# Chromatin-bound proteome captured via EdU click chemistry in human cultured cells: 50 µM EdU versus unlabelled control

To tag chromatin, cells were grown for 18 h with 50 µM EdU, a thymidine analogue taken up into replicating DNA. The cells were crosslinked with formaldehyde and permeabilised, and the EdU was coupled to biotin azide by copper-catalysed click chemistry. Streptavidin then pulled down the labelled DNA with its crosslinked proteins, and cells without EdU served as the background control.

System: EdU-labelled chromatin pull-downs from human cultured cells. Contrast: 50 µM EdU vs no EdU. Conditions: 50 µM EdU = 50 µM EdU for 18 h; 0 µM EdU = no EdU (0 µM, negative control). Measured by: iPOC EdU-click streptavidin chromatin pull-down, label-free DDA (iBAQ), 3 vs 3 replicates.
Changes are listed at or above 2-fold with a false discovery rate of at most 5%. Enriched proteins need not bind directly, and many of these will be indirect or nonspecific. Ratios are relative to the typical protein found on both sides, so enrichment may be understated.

Of 218 proteins compared, 104 were enriched.

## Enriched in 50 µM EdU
- ZMYM4; 27-fold, 3/3 agree
- H4C1; 21-fold, 3/3 agree
- HNRNPK; 20-fold, 3/3 agree
- H2BC9/H2BC18; 19-fold, 3/3 agree
- PARP1; 15-fold, 3/3 agree
- H1-4/H1-3; 15-fold, 3/3 agree
- MACROH2A1; 15-fold, 3/3 agree
- H1-1; 10-fold, 3/3 agree
- ERH; 9.4-fold, 3/3 agree
- SRRM2; 7.6-fold, 3/3 agree
- UBA52/RPS27A/UBB/…; 7.2-fold, 3/3 agree
- H2BC12/H2BC12L; 7-fold, 3/3 agree
- H2AC18/H2AC20; 6.7-fold, 3/3 agree
- H1-2; 6.2-fold, 3/3 agree
- MDC1; 6-fold, 3/3 agree
- PKM; 5.3-fold, 3/3 agree
- HMGN2; 4.8-fold, 3/3 agree
- H1-10; 4.8-fold, 3/3 agree
- H3C15/H3C1/H3-3A/…; 4.3-fold, 3/3 agree
- TCOF1; 3.9-fold, 3/3 agree
- TKT; 3.3-fold, 3/3 agree
- HNRNPA1; 3.1-fold, 3/3 agree
- HSPA8; 3-fold, 3/3 agree
- PRKDC; 2.8-fold, 3/3 agree
- HNRNPU; 2.8-fold, 3/3 agree
- H1-0; 2.7-fold, 3/3 agree
- TRIM28; 2.7-fold, 3/3 agree
- LMNB2; 2.7-fold, 3/3 agree
- HNRNPA0; 2.6-fold, 3/3 agree
- LMNB1; 2.5-fold, 3/3 agree
- LMNA; 2.4-fold, 3/3 agree
- VCP; 2.3-fold, 3/3 agree
- TUBB/TUBB2B/TUBB2A; 2.3-fold, 3/3 agree
- MCM5; 2-fold, 3/3 agree

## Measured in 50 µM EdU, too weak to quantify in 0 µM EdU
- H2BC11; 3/3 replicates
- CBX3; 3/3 replicates
- RPL18; 3/3 replicates
- H2AZ2/H2AZ1; 3/3 replicates
- RPL31; 3/3 replicates
- PPIA; 3/3 replicates
- SRSF7; 3/3 replicates
- SRSF6; 3/3 replicates
- HMGB1/HMGB1P1; 3/3 replicates
- HMGB2; 3/3 replicates
- HMGN1; 3/3 replicates
- H2AC6; 3/3 replicates
- APEX1; 3/3 replicates
- DPY30; 3/3 replicates
- RBBP4; 3/3 replicates
- HMGN4; 3/3 replicates
- ZNF22; 3/3 replicates
- C11orf98; 3/3 replicates
- DDX5; 3/3 replicates
- NME1/NME2; 3/3 replicates
- CBX1; 3/3 replicates
- RPL7A; 3/3 replicates
- RPS14; 3/3 replicates
- TPI1; 3/3 replicates
- RPL26L1/RPL26; 3/3 replicates
- ACTL6A; 3/3 replicates
- ANXA2/ANXA2P2; 3/3 replicates
- LBR; 3/3 replicates
- PFN1; 3/3 replicates
- RCC2; 3/3 replicates
- RALY; 3/3 replicates
- RBM14; 3/3 replicates
- SNRPD3; 3/3 replicates
- SNRNP70; 3/3 replicates
- CDCA8; 3/3 replicates
- BUB3; 3/3 replicates
- HNRNPH1; 3/3 replicates
- AIMP1; 3/3 replicates
- GATAD2B; 3/3 replicates
- HSPA5; 3/3 replicates
- RUVBL1; 3/3 replicates
- SARNP; 3/3 replicates
- XRCC6; 3/3 replicates
- HDAC2/HDAC1; 3/3 replicates
- RPL27A; 3/3 replicates
- RECQL; 3/3 replicates
- CHTOP; 3/3 replicates
- GATAD2A; 3/3 replicates
- SF1; 3/3 replicates
- ANP32A; 3/3 replicates
- RBBP7; 3/3 replicates
- RPS9; 3/3 replicates
- SRSF10; 3/3 replicates
- BAZ1B; 3/3 replicates
- TMX1; 3/3 replicates
- LGALS1; 3/3 replicates
- ZNF384; 3/3 replicates
- TOP2A; 3/3 replicates
- EIF4H; 3/3 replicates
- HMGN5; 3/3 replicates
- SAE1; 3/3 replicates
- TOR1AIP1; 3/3 replicates
- EIF4A1/EIF4A2; 3/3 replicates
- RUVBL2; 3/3 replicates
- RPS18; 3/3 replicates
- RPS20; 3/3 replicates
- RPL24; 3/3 replicates
- DPF2; 3/3 replicates
- SMC1A; 3/3 replicates
- TUBB4B; 3/3 replicates

Histones H1, H2A, H2B, H3, H4 and macroH2A1 lead the list, and high-mobility-group proteins, the base-excision repair enzyme APEX1 and several splicing factors were found only in the labelled captures. The ratios express enrichment over a near-empty bead control rather than abundance differences.